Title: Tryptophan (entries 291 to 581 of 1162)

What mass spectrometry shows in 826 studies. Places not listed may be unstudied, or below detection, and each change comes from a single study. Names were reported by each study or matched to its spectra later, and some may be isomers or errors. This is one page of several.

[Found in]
carrot (Daucus carota): 1 study
blood serum (Diceros bicornis): 1 study
larva (Drosophila melanogaster): 1 study
whole body (Drosophila pseudoobscura): 1 study
whole body (Drosophila sechellia): 1 study
whole body (Drosophila simulans): 1 study
larva (Duponchelia fovealis): 1 study
larva (Duponchelia fovealis with Beauveria bassiana): 1 study
cultured cells (Edwardsiella tarda): 1 study
cultured cells (Eggerthella lenta): 1 study
fruit (Eriobotrya japonica): 1 study
plant tissue (Erythrina variegata): 1 study
plant tissue (Euonymus alatus): 1 study
feces (Felis catus): 1 study
mixed tissues (Ficus carica): 1 study
fruit (Ficus carica): 1 study
plant tissue (Forsythia viridissima): 1 study
edible part (Fragaria x ananassa): 1 study
cultured cells (Fusobacterium nucleatum): 1 study
fish muscle (Gadus morhua): 1 study
larva (Galleria mellonella): 1 study
egg yolk (Gallus gallus): 1 study
muscle (Gallus gallus): 1 study
plant tissue (Ginkgo biloba): 1 study
seed (Glycine max): 1 study
tofu (Glycine max): 1 study
plant tissue (Glycine max): 1 study
soy-based feed (Glycine max): 1 study
edible part (Glycine max): 1 study
cricket (Gryllidae): 1 study
cultured cells (Haemophilus influenzae): 1 study
latex (Hevea brasiliensis): 1 study
autonomic ganglia cancer cell lines (Homo sapiens): 1 study
biliary tract cancer cell lines (Homo sapiens): 1 study
bone cancer cell lines (Homo sapiens): 1 study
central nervous system cancer cell lines (Homo sapiens): 1 study
endometrium cancer cell lines (Homo sapiens): 1 study
haematopoietic and lymphoid cancer cell lines (Homo sapiens): 1 study
large intestine cancer cell lines (Homo sapiens): 1 study
lung cancer cell lines (Homo sapiens): 1 study
esophagus cancer cell lines (Homo sapiens): 1 study
ovary cancer cell lines (Homo sapiens): 1 study
pancreas cancer cell lines (Homo sapiens): 1 study
pleura cancer cell lines (Homo sapiens): 1 study
salivary gland cancer cell lines (Homo sapiens): 1 study
skin cancer cell lines (Homo sapiens): 1 study
soft tissue cancer cell lines (Homo sapiens): 1 study
stomach cancer cell lines (Homo sapiens): 1 study
thyroid cancer cells (Homo sapiens): 1 study
upper aerodigestive tract cancer cell lines (Homo sapiens): 1 study
urinary tract cancer cells (Homo sapiens): 1 study
lung (Homo sapiens): 1 study
PLC cells (Homo sapiens): 1 study
tibia (Homo sapiens): 1 study
peripheral blood myeloid cells (Homo sapiens): 1 study
stool (Homo sapiens with Rattus norvegicus): 1 study
colon (Homo sapiens): 1 study
SNU-668 cells (Homo sapiens): 1 study
scalp (Homo sapiens): 1 study
Jurkat cells (Homo sapiens): 1 study
glioblastoma stem cells (Homo sapiens): 1 study
keratinocytes (Homo sapiens): 1 study
pancreatic cyst fluid (Homo sapiens): 1 study
BeWo cells (Homo sapiens): 1 study
prostate (Homo sapiens): 1 study
bone marrow plasma (Homo sapiens): 1 study
HT-29 cells (Homo sapiens): 1 study
HepG2 cells (Homo sapiens): 1 study
B-cell ALL cell lines (Homo sapiens): 1 study
B-cell lymphoma cell lines (Homo sapiens): 1 study
CML cell lines (Homo sapiens): 1 study
Ewing sarcoma cell lines (Homo sapiens): 1 study
T-cell ALL cell lines (Homo sapiens): 1 study
T-cell lymphoma cell lines (Homo sapiens): 1 study
bile duct cancer cell lines (Homo sapiens): 1 study
chondrosarcoma cell lines (Homo sapiens): 1 study
colorectal cancer cell lines (Homo sapiens): 1 study
endometrial cancer cell lines (Homo sapiens): 1 study
esophageal cancer cell lines (Homo sapiens): 1 study
giant cell tumor cells (Homo sapiens): 1 study
glioma cells (Homo sapiens): 1 study
other leukemia cell lines (Homo sapiens): 1 study
NSCLC cell lines (Homo sapiens): 1 study
small cell lung cancer cells (Homo sapiens): 1 study
Burkitt lymphoma cell lines (Homo sapiens): 1 study
diffuse large B-cell lymphoma cell lines (Homo sapiens): 1 study
Hodgkin lymphoma cell lines (Homo sapiens): 1 study
medulloblastoma cell lines (Homo sapiens): 1 study
melanoma cell lines (Homo sapiens): 1 study
mesothelioma cell lines (Homo sapiens): 1 study
neuroblastoma cell lines (Homo sapiens): 1 study
osteosarcoma cell lines (Homo sapiens): 1 study
ovarian cancer cell lines (Homo sapiens): 1 study
pancreatic cancer cell lines (Homo sapiens): 1 study
skin fibroblasts (Homo sapiens): 1 study
foreskin (Homo sapiens): 1 study
HTR-8/SVneo cells (Homo sapiens): 1 study
blood serum (Homo sapiens with Plasmodium falciparum): 1 study
platelets (Homo sapiens): 1 study
OVCAR-8 cells (Homo sapiens): 1 study
NCI/ADR-RES cells (Homo sapiens): 1 study
jejunum lumen (Homo sapiens): 1 study
8988T cells (Homo sapiens): 1 study
melanoma xenograft tumor (Homo sapiens with Mus musculus): 1 study
blood platelets (Homo sapiens): 1 study
induced pluripotent stem cells (Homo sapiens): 1 study
lung progenitor cells (Homo sapiens): 1 study
HaCaT cells (Homo sapiens): 1 study
HK-2 cells (Homo sapiens): 1 study
786-O cells (Homo sapiens): 1 study
786-M1A cells (Homo sapiens): 1 study
786-M2A cells (Homo sapiens): 1 study
HOG cells (Homo sapiens): 1 study
monocyte-derived macrophages (Homo sapiens): 1 study
monocyte-derived macrophages (Homo sapiens with Leishmania donovani): 1 study
midbrain organoids (Homo sapiens): 1 study
intestinal lumen (Homo sapiens): 1 study
neutrophils (Homo sapiens): 1 study
thyroid (Homo sapiens): 1 study
fallopian tube epithelial cells (Homo sapiens): 1 study
ovarian cancer cells (Homo sapiens): 1 study
BIN-67 cells (Homo sapiens): 1 study
UOK262 cells (Homo sapiens): 1 study
A549 cells (Homo sapiens with Rickettsia parkeri): 1 study
kidney perfusate (Homo sapiens): 1 study
amniotic fluid (Homo sapiens): 1 study
inferior temporal gyrus (Homo sapiens): 1 study
ICC21 cells (Homo sapiens): 1 study
prostate tumor xenograft (Homo sapiens with Mus musculus): 1 study
peripheral blood mononuclear cells (Homo sapiens): 1 study
tumor-associated myeloid cells (Homo sapiens): 1 study
colorectal cancer cells (Homo sapiens): 1 study
esophagus (Homo sapiens): 1 study
rectal tumor (Homo sapiens): 1 study
KURAMOCHI cells (Homo sapiens): 1 study
cortical organoids (Homo sapiens): 1 study
CD8 CAR-T cells (Homo sapiens): 1 study
feces (Homo sapiens with Campylobacter): 1 study
primary tumor (Homo sapiens): 1 study
metastatic tumor (Homo sapiens): 1 study
tear fluid (Homo sapiens): 1 study
glioblastoma cells (Homo sapiens): 1 study
JHOC-5 cells (Homo sapiens): 1 study
skin-derived cells (Homo sapiens): 1 study
CAL-120 cells (Homo sapiens): 1 study
HCC1806 cells (Homo sapiens): 1 study
Hs 578T cells (Homo sapiens): 1 study
pulmonary artery smooth muscle cells (Homo sapiens): 1 study
MDA-MB-453 cells (Homo sapiens): 1 study
BT-549 cells (Homo sapiens): 1 study
lymphoblastoid cells (Homo sapiens): 1 study
iPSC-derived cardiomyocytes (Homo sapiens): 1 study
lung tumor (Homo sapiens): 1 study
T cells (Homo sapiens): 1 study
MIA PaCa-2 cells (Homo sapiens): 1 study
iPSC-derived microglia (Homo sapiens): 1 study
red blood cells (Homo sapiens with Plasmodium falciparum): 1 study
monocytes (Homo sapiens): 1 study
A375-VR cells (Homo sapiens): 1 study
red blood cells (Homo sapiens with Babesia divergens): 1 study
peritoneal fluid (Homo sapiens): 1 study
natural killer cells (Homo sapiens): 1 study
IMR-90 cells (Homo sapiens): 1 study
H1299 cells (Homo sapiens): 1 study
A-498 cells (Homo sapiens): 1 study
UMRC-2 cells (Homo sapiens): 1 study
UMRC-6 cells (Homo sapiens): 1 study
clear cell renal cell carcinoma (Homo sapiens): 1 study
kidney (Homo sapiens): 1 study
right atrium (Homo sapiens): 1 study
cerebral cortex (Homo sapiens): 1 study
lymphoblastoid cell lines (Homo sapiens): 1 study
neural progenitor cells (Homo sapiens): 1 study
iPSC-derived neural progenitor cells (Homo sapiens): 1 study
iPSC-derived forebrain neurons (Homo sapiens): 1 study
143B cells (Homo sapiens): 1 study
143B cells (Homo sapiens with Saccharomyces cerevisiae): 1 study
NALM-6 cells (Homo sapiens): 1 study
REH cells (Homo sapiens): 1 study
MDS-L cells (Homo sapiens): 1 study
beer (Hordeum vulgare with Saccharomyces cerevisiae): 1 study
shoot (Hordeum vulgare): 1 study
plant tissue (Hypericum longistylum): 1 study
leaf (Ilex paraguariensis): 1 study
plant tissue (Illicium henryi): 1 study
plant tissue (Indigofera bungeana): 1 study
plant tissue (Juncus setchuensis): 1 study
stomach digesta (Kyphosus): 1 study
foregut and midgut (Kyphosus cinerascens): 1 study
hindgut (Kyphosus cinerascens): 1 study
pyloric caeca (Kyphosus cinerascens): 1 study
foregut and midgut (Kyphosus hawaiiensis): 1 study
hindgut (Kyphosus hawaiiensis): 1 study
pyloric caeca (Kyphosus hawaiiensis): 1 study
foregut and midgut (Kyphosus sandwicensis): 1 study
hindgut (Kyphosus sandwicensis): 1 study
pyloric caeca (Kyphosus sandwicensis): 1 study
foregut and midgut (Kyphosus vaigiensis): 1 study
hindgut (Kyphosus vaigiensis): 1 study
pyloric caeca (Kyphosus vaigiensis): 1 study
cultured cells (Lacticaseibacillus casei): 1 study
lettuce (Lactuca sativa): 1 study
edible part (Lactuca sativa): 1 study
plant tissue (Laurus nobilis): 1 study
seed (Lens culinaris): 1 study
whole plant (Leonurus japonicus): 1 study
seed (Linum usitatissimum): 1 study
multiple tissues (Liriodendron chinense): 1 study
plant tissue (Lycium chinense): 1 study
plant tissue (Lygodium japonicum): 1 study
liver (Macaca fascicularis): 1 study
hepatic portal vein serum (Macaca fascicularis): 1 study
thallus (Macrocystis): 1 study
fish muscle (Mallotus villosus): 1 study
apple cider (Malus domestica): 1 study
fruit (Malus domestica): 1 study
plant tissue (Manihot esculenta): 1 study
several tissues (Marchantia polymorpha): 1 study
silage (Medicago sativa): 1 study
roasted turkey breast (Meleagris gallopavo): 1 study
skeletal muscle (Meleagris gallopavo): 1 study
ground meat (Meleagris gallopavo): 1 study
muscle (Meleagris gallopavo): 1 study
leaf (Mentha piperita): 1 study
liver (Mesocricetus auratus): 1 study
spleen (Mesocricetus auratus): 1 study
brain (Mesocricetus auratus): 1 study
juvenile (Metacarcinus magister): 1 study
blood plasma (Mirounga angustirostris): 1 study
plant tissue (Morella rubra): 1 study
cultured cells (Mortierella alpina): 1 study
plant tissue (Morus alba): 1 study
gut (Mus musculus): 1 study
footpad (Mus musculus with Leishmania major): 1 study
whole body (Mus musculus): 1 study
foot (Mus musculus): 1 study
eye organoids (Mus musculus): 1 study
ileal contents (Mus musculus): 1 study
gallbladder (Mus musculus): 1 study
duodenum content (Mus musculus): 1 study
mouse samples (Mus musculus): 1 study
muscle (Mus musculus): 1 study
whole animal (Mus musculus): 1 study
large intestine (Mus musculus): 1 study
epididymal white adipose tissue (Mus musculus): 1 study
pre-B cells (Mus musculus): 1 study
hindbrain (Mus musculus): 1 study
AGY571 cells (Mus musculus): 1 study
induced pluripotent stem cells (Mus musculus): 1 study
embryonic stem cells (Mus musculus): 1 study
feces (Mus musculus with Bacteroides acidifaciens): 1 study
feces (Mus musculus with Clostridia): 1 study
NIH-3T3 cells (Mus musculus): 1 study
glioblastoma neurospheres (Mus musculus): 1 study
RAW264.7 cells (Mus musculus): 1 study
RAW264.7 cells (Mus musculus with murine norovirus 1): 1 study
nucleus accumbens (Mus musculus): 1 study
cecal contents (Mus musculus with Clostridioides difficile): 1 study
blood serum (Mus musculus with Pseudomonas aeruginosa): 1 study
C2C12 myoblasts (Mus musculus): 1 study
kidney cortex (Mus musculus): 1 study
anterior cortex (Mus musculus): 1 study
soft tissue sarcoma (Mus musculus): 1 study
intestinal organoids (Mus musculus): 1 study
cecal contents (Mus musculus with Bacteroides thetaiotaomicron with Clostridium sporogenes with Escherichia coli): 1 study
cecal contents (Mus musculus with Bacteroides thetaiotaomicron with Clostridium sporogenes with Escherichia coli with Clostridioides difficile): 1 study
cecal contents (Mus musculus with Bacteroides thetaiotaomicron with Collinsella aerofaciens with Eubacterium rectale with Parabacteroides distasonis with Edwardsiella tarda with Clostridium sporogenes): 1 study
cecal contents (Mus musculus with Bacteroides thetaiotaomicron): 1 study
cecal contents (Mus musculus with Anaerostipes sp.): 1 study
cecal contents (Mus musculus with Citrobacter portucalensis): 1 study
feces (Mus musculus with Bacteroides thetaiotaomicron with Collinsella aerofaciens with Eubacterium rectale with Parabacteroides distasonis with Edwardsiella tarda): 1 study
feces (Mus musculus with Bacteroides thetaiotaomicron with Collinsella aerofaciens with Eubacterium rectale with Parabacteroides distasonis with Edwardsiella tarda with Clostridium sporogenes): 1 study
feces (Mus musculus with Bacteroides thetaiotaomicron): 1 study
feces (Mus musculus with Anaerostipes sp.): 1 study
feces (Mus musculus with Citrobacter portucalensis): 1 study
blood serum (Mus musculus with Bacteroides thetaiotaomicron with Collinsella aerofaciens with Eubacterium rectale with Parabacteroides distasonis with Edwardsiella tarda): 1 study
blood serum (Mus musculus with Bacteroides thetaiotaomicron with Collinsella aerofaciens with Eubacterium rectale with Parabacteroides distasonis with Edwardsiella tarda with Clostridium sporogenes): 1 study
blood serum (Mus musculus with Bacteroides thetaiotaomicron): 1 study
blood serum (Mus musculus with Clostridium sporogenes): 1 study
blood serum (Mus musculus with Anaerostipes sp.): 1 study
blood serum (Mus musculus with Citrobacter portucalensis): 1 study
urine (Mus musculus with Bacteroides thetaiotaomicron with Collinsella aerofaciens with Eubacterium rectale with Parabacteroides distasonis with Edwardsiella tarda): 1 study
urine (Mus musculus with Bacteroides thetaiotaomicron with Collinsella aerofaciens with Eubacterium rectale with Parabacteroides distasonis with Edwardsiella tarda with Clostridium sporogenes): 1 study
urine (Mus musculus with Bacteroides thetaiotaomicron): 1 study
urine (Mus musculus with Clostridium sporogenes): 1 study
urine (Mus musculus with Anaerostipes sp.): 1 study
urine (Mus musculus with Citrobacter portucalensis): 1 study
blood plasma (Mus musculus with Plasmodium chabaudi): 1 study
podocytes (Mus musculus): 1 study
medulla (Mus musculus): 1 study
midbrain (Mus musculus): 1 study